# Whole-cell proteome of chronically stimulated human CD8+ T cells, vehicle-treated [1-265 of 2915]

CD8+ T cells from human blood were stimulated repeatedly through the T cell receptor in culture. This repeated stimulation is a laboratory model of the T cell exhaustion seen in tumours. These cells received only the DMSO vehicle from the third stimulation onwards, and the total protein content of the whole cells was measured.

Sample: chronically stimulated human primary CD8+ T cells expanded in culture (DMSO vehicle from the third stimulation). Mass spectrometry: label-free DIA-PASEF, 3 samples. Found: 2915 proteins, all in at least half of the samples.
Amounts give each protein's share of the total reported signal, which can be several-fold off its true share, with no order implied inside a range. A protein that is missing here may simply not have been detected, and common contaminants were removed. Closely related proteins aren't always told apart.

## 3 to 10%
  ACTB (Actin, cytoplasmic 1)
  ENO1 (Alpha-enolase)

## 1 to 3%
  GAPDH (Glyceraldehyde-3-phosphate dehydrogenase)
  H2BC12/H2BC12L/H2BC5/… (Histone H2B type 1-K)
  HSP90AB1 (Heat shock protein HSP 90-beta)
  HSPD1 (60 kDa heat shock protein, mitochondrial)
  LDHA (L-lactate dehydrogenase A chain)
  TUBA4A (Tubulin alpha-4A chain)

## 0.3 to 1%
  ALDOA (Fructose-bisphosphate aldolase A)
  ANXA6 (Annexin A6)
  ATP5F1B (ATP synthase F(1) complex subunit beta, mitochondrial)
  CALR (Calreticulin)
  CFL1 (Cofilin-1)
  EEF1A1 (Elongation factor 1-alpha 1)
  EIF4A1 (Eukaryotic initiation factor 4A-I)
  H2AC11/H2AC7/H2AC20/… (Histone H2A type 1)
  H4C1 (Histone H4)
  HLA-A (HLA class I histocompatibility antigen, A alpha chain)
  HLA-C (HLA class I histocompatibility antigen, C alpha chain)
  HNRNPA1 (Heterogeneous nuclear ribonucleoprotein A1)
  HSP90AA1 (Heat shock protein HSP 90-alpha)
  HSP90B1 (Endoplasmin)
  HSPA5 (Endoplasmic reticulum chaperone BiP)
  HSPA8 (Heat shock cognate 71 kDa protein)
  LCP1 (Plastin-2)
  LDHB (L-lactate dehydrogenase B chain)
  MDH2 (Malate dehydrogenase, mitochondrial)
  MIF (Macrophage migration inhibitory factor)
  PDIA3 (Protein disulfide-isomerase A3)
  PFN1 (Profilin-1)
  PGAM1 (Phosphoglycerate mutase 1)
  PGK1 (Phosphoglycerate kinase 1)
  PKM (Pyruvate kinase PKM)
  PPIA (Peptidyl-prolyl cis-trans isomerase A)
  RAN (GTP-binding nuclear protein Ran)
  SLC25A5 (ADP/ATP translocase 2)
  TPI1 (Triosephosphate isomerase)
  TRAP1 (Heat shock protein 75 kDa, mitochondrial)
  TUBA1C (Tubulin alpha-1C chain)
  TUBB (Tubulin beta chain)
  VIM (Vimentin)
  YWHAE (14-3-3 protein epsilon)

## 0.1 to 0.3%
  ACTN4 (Alpha-actinin-4)
  ACTR3 (Actin-related protein 3)
  ANXA2 (Annexin A2)
  ARF4 (ADP-ribosylation factor 4)
  ARHGDIA (Rho GDP-dissociation inhibitor 1)
  ARHGDIB (Rho GDP-dissociation inhibitor 2)
  ARPC2 (Actin-related protein 2/3 complex subunit 2)
  ARPC4 (Actin-related protein 2/3 complex subunit 4)
  ATP5F1A (ATP synthase F(1) complex subunit alpha, mitochondrial)
  ATP5MF (ATP synthase F(0) complex subunit f, mitochondrial)
  ATP5MG (ATP synthase F(0) complex subunit g, mitochondrial)
  CALM1/CALM2/CALM3 (Calmodulin-1)
  CANX (Calnexin)
  CAP1 (Adenylyl cyclase-associated protein 1)
  CAPZA1 (F-actin-capping protein subunit alpha-1)
  CCT8 (T-complex protein 1 subunit theta)
  CDC37 (Hsp90 co-chaperone Cdc37)
  CLIC1 (Chloride intracellular channel protein 1)
  CORO1A (Coronin-1A)
  CYB5B (Cytochrome b5 type B)
  DDX39B (Spliceosome RNA helicase DDX39B)
  EEF2 (Elongation factor 2)
  FABP5 (Fatty acid-binding protein 5)
  GDI2 (Rab GDP dissociation inhibitor beta)
  GNAI2 (Guanine nucleotide-binding protein G(i) subunit alpha-2)
  GOT2 (Aspartate aminotransferase, mitochondrial)
  GPI (Glucose-6-phosphate isomerase)
  GZMB (Granzyme B)
  H3-7 (Histone H3-7)
  HNRNPA2B1 (Heterogeneous nuclear ribonucleoproteins A2/B1)
  HNRNPC (Heterogeneous nuclear ribonucleoproteins C1/C2)
  HNRNPK (Heterogeneous nuclear ribonucleoprotein K)
  HNRNPU (Heterogeneous nuclear ribonucleoprotein U)
  HSPA9 (Stress-70 protein, mitochondrial)
  HSPE1 (10 kDa heat shock protein, mitochondrial)
  LGALS1 (Galectin-1)
  MAT2A (S-adenosylmethionine synthase isoform type-2)
  MDH1 (Malate dehydrogenase, cytoplasmic)
  MSN (Moesin)
  MYH9 (Myosin-9)
  NACA (Nascent polypeptide-associated complex subunit alpha, muscle-specific form)
  NAMPT (Nicotinamide phosphoribosyltransferase)
  NME1 (Nucleoside diphosphate kinase A)
  NPM1 (Nucleophosmin)
  P4HB (Protein disulfide-isomerase)
  PABPC1 (Polyadenylate-binding protein 1)
  PAICS (Bifunctional phosphoribosylaminoimidazole carboxylase/phosphoribosylaminoimidazole succinocarboxamide synthetase)
  PCBP1 (Poly(rC)-binding protein 1)
  PCBP2 (Poly(rC)-binding protein 2)
  PCNA (Proliferating cell nuclear antigen)
  PDIA6 (Protein disulfide-isomerase A6)
  PHB1 (Prohibitin 1)
  PPIB (Peptidyl-prolyl cis-trans isomerase B)
  PRDX1 (Peroxiredoxin-1)
  PRDX3 (Thioredoxin-dependent peroxide reductase, mitochondrial)
  PRDX6 (Peroxiredoxin-6)
  PRPF6 (Pre-mRNA-processing factor 6)
  PSMA1 (Proteasome subunit alpha type-1)
  PSMA6 (Proteasome subunit alpha type-6)
  PSMA7 (Proteasome subunit alpha type-7)
  PSME1 (Proteasome activator complex subunit 1)
  PTGES3 (Prostaglandin E synthase 3)
  PTMA (Prothymosin alpha)
  PTPRC (Receptor-type tyrosine-protein phosphatase C)
  RAB1A (Ras-related protein Rab-1A)
  RAC2 (Ras-related C3 botulinum toxin substrate 2)
  RACK1 (Small ribosomal subunit protein RACK1)
  RPL11 (Large ribosomal subunit protein uL5)
  RPL12 (Large ribosomal subunit protein uL11)
  RPL13 (Large ribosomal subunit protein eL13)
  RPL14 (Large ribosomal subunit protein eL14)
  RPL18 (Large ribosomal subunit protein eL18)
  RPL24 (Large ribosomal subunit protein eL24)
  RPL27A (Large ribosomal subunit protein uL15)
  RPL30 (Large ribosomal subunit protein eL30)
  RPL31 (Large ribosomal subunit protein eL31)
  RPL4 (Large ribosomal subunit protein uL4)
  RPL6 (Large ribosomal subunit protein eL6)
  RPLP0 (Large ribosomal subunit protein uL10)
  RPLP2 (Large ribosomal subunit protein P2)
  RPS13 (Small ribosomal subunit protein uS15)
  RPS16 (Small ribosomal subunit protein uS9)
  RPS19 (Small ribosomal subunit protein eS19)
  RPS23 (Small ribosomal subunit protein uS12)
  RPS27A (Ubiquitin-ribosomal protein eS31 fusion protein)
  RPS3 (Small ribosomal subunit protein uS3)
  RPS4X (Small ribosomal subunit protein eS4, X isoform)
  RPS5 (Small ribosomal subunit protein uS7)
  RPS6 (Small ribosomal subunit protein eS6)
  RPS7 (Small ribosomal subunit protein eS7)
  RPS8 (Small ribosomal subunit protein eS8)
  RPS9 (Small ribosomal subunit protein uS4)
  RPSA (Small ribosomal subunit protein uS2)
  SFN (14-3-3 protein sigma)
  SHMT2 (Serine hydroxymethyltransferase, mitochondrial)
  SLC25A3 (Solute carrier family 25 member 3)
  SLC3A2 (Amino acid transporter heavy chain SLC3A2)
  SNRPB/SNRPN (Small nuclear ribonucleoprotein-associated proteins B and B')
  SNRPD3 (Small nuclear ribonucleoprotein Sm D3)
  SNRPE (Small nuclear ribonucleoprotein E)
  SRSF3 (Serine/arginine-rich splicing factor 3)
  STIP1 (Stress-induced-phosphoprotein 1)
  SYNCRIP (Heterogeneous nuclear ribonucleoprotein Q)
  TAGLN2 (Transgelin-2)
  TCP1 (T-complex protein 1 subunit alpha)
  TFRC (Transferrin receptor protein 1)
  TPM3 (Tropomyosin alpha-3 chain)
  TPM4 (Tropomyosin alpha-4 chain)
  TRIM28 (Transcription intermediary factor 1-beta)
  TUBB4B (Tubulin beta-4B chain)
  VCP (Transitional endoplasmic reticulum ATPase)
  VDAC1 (Non-selective voltage-gated ion channel VDAC1)
  WARS1 (Tryptophan--tRNA ligase, cytoplasmic)
  WDR1 (WD repeat-containing protein 1)
  XPNPEP3 (Xaa-Pro aminopeptidase 3)
  YWHAB (14-3-3 protein beta/alpha)
  YWHAQ (14-3-3 protein theta)
  YWHAZ (14-3-3 protein zeta/delta)

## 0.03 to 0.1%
  ACAT1 (Acetyl-CoA acetyltransferase, mitochondrial)
  ACTR2 (Actin-related protein 2)
  ANP32A (Acidic leucine-rich nuclear phosphoprotein 32 family member A)
  ANXA5 (Annexin A5)
  ANXA7 (Annexin A7)
  ARL6IP5 (PRA1 family protein 3)
  ARPC1B (Actin-related protein 2/3 complex subunit 1B)
  ASNS (Asparagine synthetase [glutamine-hydrolyzing])
  ATIC (Bifunctional purine biosynthesis protein ATIC)
  ATP5F1C (ATP synthase F(1) complex subunit gamma, mitochondrial)
  CCT2 (T-complex protein 1 subunit beta)
  CCT3 (T-complex protein 1 subunit gamma)
  CCT4 (T-complex protein 1 subunit delta)
  CCT5 (T-complex protein 1 subunit epsilon)
  CD44 (CD44 antigen)
  CLTC (Clathrin heavy chain 1)
  COTL1 (Coactosin-like protein)
  COX4I1 (Cytochrome c oxidase subunit 4 isoform 1, mitochondrial)
  CS (Citrate synthase, mitochondrial)
  DUT (Deoxyuridine 5'-triphosphate nucleotidohydrolase, mitochondrial)
  EBP (3-beta-hydroxysteroid-Delta(8),Delta(7)-isomerase)
  EEF1G (Elongation factor 1-gamma)
  EIF5A (Eukaryotic translation initiation factor 5A-1)
  FASN (Fatty acid synthase)
  FAU (Ubiquitin-like FUBI-ribosomal protein eS30 fusion protein)
  FBL (rRNA 2'-O-methyltransferase fibrillarin)
  FH (Fumarate hydratase, mitochondrial)
  FLNA (Filamin-A)
  GLUD1 (Glutamate dehydrogenase 1, mitochondrial)
  GNB2 (Guanine nucleotide-binding protein G(I)/G(S)/G(T) subunit beta-2)
  GSTO1 (Glutathione S-transferase omega-1)
  GSTP1 (Glutathione S-transferase P)
  H1-4 (Histone H1.4)
  HNRNPAB (Heterogeneous nuclear ribonucleoprotein A/B)
  HNRNPH1 (Heterogeneous nuclear ribonucleoprotein H)
  HSD17B10 (3-hydroxyacyl-CoA dehydrogenase type-2)
  HSPA1A/HSPA1B (Heat shock 70 kDa protein 1A)
  HSPA4 (Heat shock 70 kDa protein 4)
  IDH2 (Isocitrate dehydrogenase [NADP], mitochondrial)
  IMPDH2 (Inosine-5'-monophosphate dehydrogenase 2)
  KPNB1 (Importin subunit beta-1)
  LAP3 (Cytosol aminopeptidase)
  MAT2B (Methionine adenosyltransferase 2 subunit beta)
  MCM3 (DNA replication licensing factor MCM3)
  MT-CO2 (Cytochrome c oxidase subunit 2)
  MTHFD1 (C-1-tetrahydrofolate synthase, cytoplasmic)
  MX1 (Interferon-induced GTP-binding protein Mx1)
  MYL6 (Myosin light polypeptide 6)
  NAP1L1 (Nucleosome assembly protein 1-like 1)
  NCL (Nucleolin)
  PA2G4 (Proliferation-associated protein 2G4)
  PARK7 (Parkinson disease protein 7)
  PDIA4 (Protein disulfide-isomerase A4)
  PEBP1 (Phosphatidylethanolamine-binding protein 1)
  PFKP (ATP-dependent 6-phosphofructokinase, platelet type)
  PHB2 (Prohibitin-2)
  PHGDH (D-3-phosphoglycerate dehydrogenase)
  PPA1 (Inorganic pyrophosphatase)
  PRKCSH (Glucosidase 2 subunit beta)
  RAB7A (Ras-related protein Rab-7a)
  RAP1A (Ras-related protein Rap-1A)
  RBBP7 (Histone-binding protein RBBP7)
  RNH1 (Ribonuclease inhibitor)
  RPL10 (Large ribosomal subunit protein uL16)
  RPL15 (Large ribosomal subunit protein eL15)
  RPL18A (Large ribosomal subunit protein eL20)
  RPL19 (Large ribosomal subunit protein eL19)
  RPL22 (Large ribosomal subunit protein eL22)
  RPL26 (Large ribosomal subunit protein uL24)
  RPL27 (Large ribosomal subunit protein eL27)
  RPL3 (Large ribosomal subunit protein uL3)
  RPL32 (Large ribosomal subunit protein eL32)
  RPL34 (Large ribosomal subunit protein eL34)
  RPL7A (Large ribosomal subunit protein eL8)
  RPL8 (Large ribosomal subunit protein uL2)
  RPL9 (Large ribosomal subunit protein uL6)
  RPS10 (Small ribosomal subunit protein eS10)
  RPS14 (Small ribosomal subunit protein uS11)
  RPS15A (Small ribosomal subunit protein uS8)
  RPS17 (Small ribosomal subunit protein eS17)
  RPS18 (Small ribosomal subunit protein uS13)
  RPS2 (Small ribosomal subunit protein uS5)
  RPS25 (Small ribosomal subunit protein eS25)
  RPS26 (Small ribosomal subunit protein eS26)
  RPS3A (Small ribosomal subunit protein eS1)
  RUVBL1 (RuvB-like 1)
  SET (Protein SET)
  SFXN1 (Sideroflexin-1)
  SLC1A5 (Neutral amino acid transporter B(0))
  SLC25A6 (ADP/ATP translocase 3)
  SQOR (Sulfide:quinone oxidoreductase, mitochondrial)
  SRM (Spermidine synthase)
  SRSF2 (Serine/arginine-rich splicing factor 2)
  SRSF4 (Serine/arginine-rich splicing factor 4)
  STAT1 (Signal transducer and activator of transcription 1-alpha/beta)
  SURF4 (Surfeit locus protein 4)
  TALDO1 (Transaldolase)
  TAPBP (Tapasin)
  TKT (Transketolase)
  TLN1 (Talin-1)
  TMSB4X (Thymosin beta-4)
  TUFM (Elongation factor Tu, mitochondrial)
  UBA1 (Ubiquitin-like modifier-activating enzyme 1)
  VDAC2 (Non-selective voltage-gated ion channel VDAC2)
  XPOT (Exportin-T)

Glycolytic enzymes rank near the top, including enolase, GAPDH, lactate dehydrogenase A, pyruvate kinase, aldolase, triosephosphate isomerase and phosphoglycerate kinase. This fits the aerobic glycolysis of activated T cells. The leukocyte actin-bundling protein plastin-2 and HLA class I chains are also among the most abundant proteins.